Proteins co-immunoprecipitated with myc-tagged ClpP2 from cross-linked Listeria monocytogenes grown at 42 °C

ClpP2 is one of two proteolytic ClpP subunits in Listeria monocytogenes. It can assemble with ClpP1 into a protease chamber that receives unfolded substrates from ATP-dependent partners such as ClpX. EGD-e cells expressing chromosomally myc-tagged ClpP2 were grown at the elevated temperature of 42 °C and cross-linked in vivo with DSSO. Anti-c-Myc pull-downs were compared with pull-downs using an isotype control antibody.

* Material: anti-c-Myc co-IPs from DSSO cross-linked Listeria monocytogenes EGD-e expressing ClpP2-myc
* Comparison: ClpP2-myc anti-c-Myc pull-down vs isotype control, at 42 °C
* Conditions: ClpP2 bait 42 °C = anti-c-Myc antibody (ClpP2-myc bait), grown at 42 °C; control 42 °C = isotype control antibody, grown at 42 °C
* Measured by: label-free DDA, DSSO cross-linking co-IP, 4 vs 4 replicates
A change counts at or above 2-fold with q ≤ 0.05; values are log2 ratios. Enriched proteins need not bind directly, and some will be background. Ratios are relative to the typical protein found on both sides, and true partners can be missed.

Of 463 proteins compared, 2 were enriched.

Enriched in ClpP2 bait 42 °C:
* lmo1463 – Cytidine deaminase; +8.6, 4/4 agree
* clpP – ATP-dependent Clp protease proteolytic subunit; +5.7, 4/4 agree

Apart from the bait, cytidine deaminase (lmo1463) stood out, and it was enriched even more strongly than ClpP2 itself. This makes it a candidate partner or substrate of the ClpP2 protease at high temperature, although a co-immunoprecipitation alone cannot show that it is degraded.